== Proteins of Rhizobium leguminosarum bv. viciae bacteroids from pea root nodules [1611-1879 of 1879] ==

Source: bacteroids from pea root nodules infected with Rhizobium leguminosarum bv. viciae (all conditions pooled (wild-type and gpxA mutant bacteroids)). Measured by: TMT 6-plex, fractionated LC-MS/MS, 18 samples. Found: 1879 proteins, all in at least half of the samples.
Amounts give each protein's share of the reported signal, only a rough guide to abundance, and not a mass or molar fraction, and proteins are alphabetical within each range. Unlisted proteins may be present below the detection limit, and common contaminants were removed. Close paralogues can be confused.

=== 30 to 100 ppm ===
  aapM – General L-amino acid transport system permease protein AapM
  aat – Leucyl/phenylalanyl-tRNA--protein transferase
  cobB – Hydrogenobyrinate a,c-diamide synthase
  cobI – Precorrin-2 c(20)-methyltransferase
  csaA – Putative chaperone protein
  cycH – Putative cytochrome c-type biogenesis protein
  cysN – Sulfate adenylyltransferase subunit 1
  dctD – Putative C4-dicarboxylate transport two-component response regulator sigma 54 transcriptional regulatory protein
  ddlB – D-alanine--D-alanine ligase
  deoC2 – Deoxyribose-phosphate aldolase
  dgoK – Putative 2-dehydro-3-deoxygalactonokinase
  dusA – tRNA-dihydrouridine(20/20a) synthase
  dut – Deoxyuridine 5'-triphosphate nucleotidohydrolase
  ecfE – Zinc metalloprotease
  fdsA – Putative NAD-dependent formate dehydrogenase alpha subunit
  fixG2 – Putative transmembrane fixG protein
  fixL – Histidine kinase
  fixN2 – Putative cytochrome oxidase transmembrane component FixN
  fnrN – Putative FNR family transcriptional regulator
  gfA – Glutathione-dependent formaldehyde-activating enzyme
  glcE – Putative glycolate oxidase subunit
  glnII – Glutamine synthetase
  glnK – Putative nitrogen regulatory protein PII
  glxD – Putative glutamate synthase like large chain
  hisE – Phosphoribosyl-ATP pyrophosphatase
  hisG – ATP phosphoribosyltransferase
  holB – Putative DNA polymerase III, delta subunit
  htpX – Protease HtpX homolog
  hutH2 – Putative histidine ammonia-lyase
  lpsB – Putative dTDP-glucose 4,6-dehydratase
  mutM – Formamidopyrimidine-DNA glycosylase
  nhaP – Putative Na+/H+ antiporter protein
  nqo14 – Putative NADH-quinone oxidoreductase chain L
  nudF – Putative ADP-ribose pyrophosphatase
  panB – 3-methyl-2-oxobutanoate hydroxymethyltransferase
  phnJ – Alpha-D-ribose 1-methylphosphonate 5-phosphate C-P lyase
  pobA – Putative P-hydroxybenzoate hydroxylase
  potA – Spermidine/putrescine import ATP-binding protein PotA
  pRL100242 – Amino acid synthesis family protein
  pRL100244 – Putative flavin monooxygenase/reductase
  pRL100301 – Putative acyl-CoA thiolase
  pRL100386 – VWFA domain-containing protein
  pRL100414 – Putative IclR family transcriptional regulator
  pRL110047 – Putative transmembrane ABC transporter component
  pRL110049 – Putative glycosyl transferase
  pRL110051 – Putative transmembrane permease component of ABC transporter
  pRL110387 – Putative pectin degradation protein
  pRL110438 – Putative substrate-binding component of ABC transporter
  pRL110503 – Putative dehydrogenase/oxidoreductase
  pRL120025 – Xylose isomerase-like TIM barrel domain-containing protein
  pRL120071 – Putative substrate-binding component of ABC transporter
  pRL120135 – Putative cyclase
  pRL120142 – Putative substrate-binding component of ABC transporter
  pRL120164 – Putative component of ABC transporter
  pRL120239 – Putative gntR family transcriptional regulatory protein
  pRL120247 – Thioredoxin domain-containing protein
  pRL120311 – Putative threonine degradation protein
  pRL120397 – Putative GntR family transcriptional regulator
  pRL120455 – Putative isochorismatase family protein
  pRL120487 – Putative salicylaldehyde dehydrogenase
  pRL120493 – Putative substrate binding component of ABC transporter
  pRL120599 – DJ-1/PfpI domain-containing protein
  pRL120607 – Putative ATP-binding component of ABC transporter
  pRL120629 – Putative tartrate dehydrogenase
  pRL120726 – Putative transmembrane protein
  pRL120786 – Putative FMN dehydrogenase
  pRL70183 – Conserved hypothetical exported protein
  pRL80010 – Uncharacterized protein
  pRL80036 – Cyclase family protein
  pRL80046 – Putative TetR family transcriptional regulatory protein
  pRL80060 – Putative exported solute-binding protein
  pRL90049 – Putative transcriptional regulator
  pRL90075 – Probable ATP binding component of glycerol ABC transporter
  pRL90198 – Putative curved DNA-binding protein
  pRL90275 – Putative transcriptional regulator
  proB – Glutamate 5-kinase
  pssJ – Putative galactosyl transferase
  pxpA – 5-oxoprolinase subunit A
  qatX5 – Putative ABC transporter component
  rbtD – Putative ribitol 2-dehydrogenase
  RL0007 – Putative transmembrane FxsA-family protein
  RL0014 – DUF2218 domain-containing protein
  RL0126 – YlxR domain-containing protein
  RL0186 – Putative transmembrane component of ABC transporter
  RL0265 – Palmitoyl-protein thioesterase ABHD10, mitochondrial
  RL0290 – ArsC family reductase
  RL0317 – Medium/long-chain acyl-CoA thioesterase YigI
  RL0325 – Conserved hypothetical exported protein
  RL0342 – Putative ferritin-family protein
  RL0363 – Putative glyoxalase
  RL0411 – Putative rRNA methyltransferase
  RL0465 – Uncharacterized protein
  RL0520 – Putative aldo-keto reductase
  RL0569 – Putative two-component response regulator
  RL0614 – UPF0262 protein RL0614
  RL0670 – FAD-dependent urate hydroxylase HpyO/Asp monooxygenase CreE-like FAD/NAD(P)-binding domain-containing protein
  RL0678 – Putative two-component response regulator transcriptional regulatory protein
  RL0811A – Putative glycosyltransferase
  RL0851 – Putative LysR family transcriptional regulator
  RL0960 – Threonylcarbamoyl-AMP synthase
  RL0975 – Putative short-chain dehydrogenase
  RL1004 – Putative ATP-binding component of ABC transporter
  RL1027 – Putative phosphotransferase
  RL1050 – Stress-response A/B barrel domain-containing protein
  RL1106 – Putative PspA family regulator
  RL1171 – Uncharacterized protein
  RL1442 – Putative two-component sensor histidine kinase transcriptional regulatory protein
  RL1462 – Zinc-type alcohol dehydrogenase-like protein
  RL1475 – Conserved hypothetical DGPF domain protein
  RL1476 – Conserved hypothetical DGPF protein
  RL1479 – DUF2147 domain-containing protein
  RL1518 – Putative HD domain protein
  RL1610 – Activator of Hsp90 ATPase homologue 1/2-like C-terminal domain-containing protein
  RL1650 – Putative (DL)-glycerol-3-phosphatase
  RL1733 – DUF983 domain-containing protein
  RL1836 – Putative transmembrane two-component kinase
  RL1874 – Uncharacterized protein
  RL1877 – Putative protease
  RL1951 – NAD(P)H dehydrogenase (quinone)
  RL1988 – Putative glycerol phosphatase
  RL2007 – NAD-dependent epimerase/dehydratase domain-containing protein
  RL2009 – Putative peptidase
  RL2131 – Uncharacterized protein
  RL2325 – Putative solute-binding component of ABC transporter
  RL2366 – FtsX-like permease family protein
  RL2425 – Putative MarR family transcriptional regulator
  RL2447 – Putative LacI family transcriptional regulator
  RL2592 – Ferritin-like domain-containing protein
  RL2604 – Serine hydrolase family protein
  RL2695 – Uncharacterized protein
  RL2697 – Conserved hypothetical exported protein
  RL2706 – Pyridoxamine 5'-phosphate oxidase N-terminal domain-containing protein
  RL2716 – Putative deoR family transcriptional regulator
  RL2719 – Putative ferredoxin
  RL2722 – Putative ribose transport ATP-binding component of ABC transporter protein
  RL2723 – Putative short-chain dehydrogenase/reductase
  RL2732 – non-specific serine/threonine protein kinase
  RL2735 – Putative aldo-keto reductase
  RL2739 – Putative two-component response regulator transcriptional regulatory protein
  RL2803 – Methyltransferase domain-containing protein
  RL2820 – Uncharacterized protein
  RL2892 – DUF924 domain-containing protein
  RL2939 – Putative methyltransferase
  RL3052 – Putative cationic solute-binding component of ABC transporter
  RL3058 – Putative cell envelope protein
  RL3183 – Putative transmembrane protein
  RL3190 – NUDIX hydrolase
  RL3195 – AB hydrolase-1 domain-containing protein
  RL3243 – Putative aldo-keto reductase family protein
  RL3269 – Putative AcrB/AcrD/AcrF RND family transmembrane transporter
  RL3339 – Putative ribonuclease-L-PSP family protein
  RL3353 – Putative ATP-binding component of ABC transporter
  RL3355 – Putative ATP-binding component of ABC transporter
  RL3360 – ATPase BadF/BadG/BcrA/BcrD type domain-containing protein
  RL3416 – Putative transmembrane protease protein
  RL3465 – Polyphenol oxidase
  RL3487 – Putative transmembrane exo/endo phosphatase family protein
  RL3497 – Putative NUDIX/MutT family protein
  RL3500 – DUF58 domain-containing protein
  RL3536 – Putative pyridoxamine oxidase protein
  RL3573 – Putative LysR family transcriptional regulator
  RL3585 – DUF86 domain-containing protein
  RL3704 – Anti-sigma factor NepR domain-containing protein
  RL3706 – Putative two-component regulator sensor histidine kinase transcriptional regulatory protein
  RL3715 – Putative TetR family transcriptional regulator
  RL3726 – Putative FNR-like transcriptional regulator
  RL3785 – Putative MarR family transcriptional regulator
  RL3794 – Putative solute-binding component of ABC transporter
  RL3837 – 2-oxo acid dehydrogenase subunit E2
  RL3948A – HTH cro/C1-type domain-containing protein
  RL4013 – Putative phenazine biosynthesis protein
  RL4062 – Putative amidohydrolase
  RL4146 – Putative MarR family transcriptional regulator
  RL4205 – Putative DNA repair methyltransferase
  RL4307 – Putative cation efflux transmembrane transport protein
  RL4423 – Similar to dihydrodipicolinate synthase
  RL4529 – Putative lipase/arylesterase
  RL4533 – Putative acetyltransferase
  RL4581 – Glycoamylase-like domain-containing protein
  RL4586 – Putative oxidoreductase
  RL4598 – Putative L-lysine 2,3-aminomutase
  RL4680 – Putative phosphatase
  rmrA – Putative type I HlyD transporter
  rppH – RNA pyrophosphohydrolase
  rsmI – Ribosomal RNA small subunit methyltransferase I
  smc – Chromosome partition protein Smc
  soxA2 – Sarcosine oxidase subunit alpha
  tatB – Sec-independent protein translocase protein TatB
  tgt – Queuine tRNA-ribosyltransferase
  treX – Putative glycosylhydrolase
  trmB – tRNA (guanine-N(7)-)-methyltransferase
  tsaD – tRNA N6-adenosine threonylcarbamoyltransferase
  ttcA – tRNA-cytidine(32) 2-sulfurtransferase
  ureE – Urease accessory protein UreE
  xseB – Exodeoxyribonuclease 7 small subunit
  yagR – Putative xanthine dehydrogenase YagR, molybdenum binding subunit
  yagT – Putative xanthine dehydrogenase YagT iron-sulfur binding subunit
  ybeY – Endoribonuclease YbeY

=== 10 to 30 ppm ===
  ade1 – Adenine deaminase 1
  bisR – Putative AHL-dependent transcriptional regulator
  cobQ – Cobyric acid synthase
  deoC1 – Deoxyribose-phosphate aldolase
  dhaL4 – Putative PTS-dependent dihydroxyacetone kinase, ADP-binding subunit
  fbpB – Putative iron(III)-transport system permease protein
  flgI – Flagellar P-ring protein
  glcF – Putative glycolate oxidase iron-sulfur subunit
  glxB – Putative glutamine amidotransferase protein
  ilvA2 – Putative threonine dehydratase biosynthetic
  kup1 – Probable potassium transport system protein Kup 1
  pccB – Putative propionyl-CoA carboxylase protein
  plyB – Polysaccharidase secreted via PrsDE Type I exporter
  pRL100106 – Uncharacterized protein
  pRL110357 – Uncharacterized protein
  pRL110432 – Putative 2,4-dihydroxydec-2-ene-1,10-dioic acid aldolase
  pRL120066 – Putative TetR family transcriptional regulator
  pRL120091 – Putative transmembrane protein
  pRL120115 – Putative transcriptional regulator
  pRL120260 – Antibiotic biosynthesis monooxygenase
  pRL120506 – Putative aryl-alcohol dehydrogenase
  pRL120631 – (S)-ureidoglycine aminohydrolase cupin domain-containing protein
  pRL80079 – Putative transcriptional regulator
  pRL90117 – Putative D-ribulokinase/ribitol kinase
  pRL90185 – Putative ABC transporter component
  pRL90199 – MerR family transcriptional regulator
  pRL90254 – Putative aspartate aminotransferase
  recN – DNA repair protein RecN
  rhiC – Putative rhizosphere induced protein
  RL0147 – Putative molydopterin synthase sulfurylase
  RL0188 – Putative ATP-binding component of ABC transporter
  RL0540 – Putative two-component sensor histidine kinase transcriptional regulatory protein
  RL0606 – Putative enoyl-coenzyme A hydratase
  RL0612 – DUF2948 family protein
  RL0802 – Putative deoxygenase
  RL0970 – Putative FtsJ cell division/haemolysin-like protein
  RL1422 – Putative GntR family transcriptional regulator
  RL1451 – Putative uracil-DNA glycosylase
  RL1455 – Putative aminoglycoside gentamicin resistance protein
  RL1572 – Putative DNA polymerase III subunit
  RL1865 – Putative hydrolase
  RL1896 – Apea-like HEPN domain-containing protein
  RL1996 – Putative solute-binding component of ABC transporter
  RL2008 – Glycerate kinase
  RL2380 – Putative GntR family transcriptional regulator
  RL2449 – Putative ATP-binding component of ABC transporter
  RL2525 – Flavin reductase like domain-containing protein
  RL2667A – Putative TetR family transcriptional regulator
  RL2765 – Activator of Hsp90 ATPase homologue 1/2-like C-terminal domain-containing protein
  RL3111 – Putative solute-binding component of ABC transporter
  RL3224 – Putative DNA helicase
  RL3787 – Efflux pump membrane transporter
  RL4163 – CYTH domain-containing protein
  RL4326 – Putative transmembrane protein
  RL4333 – Putative acetyltransferase
  RL4399 – Thiamin/hydroxymethyl pyrimidine-binding YkoF putative domain-containing protein
  RL4480 – Putative GntR family transcriptional regulator
  rplV – 50S ribosomal protein L22
  soxD1 – Putative sarcosine oxidase delta subunit
  sqdD – Putative glycosyl transferase (Sulfolipid biosynthesis) protein
  uspF – Putative universal stress protein
  xseA – Exodeoxyribonuclease 7 large subunit

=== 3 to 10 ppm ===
  folC1 – Dihydropteroate synthase
  galE – Putative UDP-glucose 4-epimerase
  lipB – Octanoyltransferase
  metAA – Homoserine O-acetyltransferase
  pRL110331 – Putative copper-transporting P-type ATPase
  pRL120398 – Hypothetical exported protein
  RL2207 – Zinc finger CHCC-type domain-containing protein
  tlpA – Putative thiol:disulfide interchange protein

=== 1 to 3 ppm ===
  RL4381 – Putative cell surface protein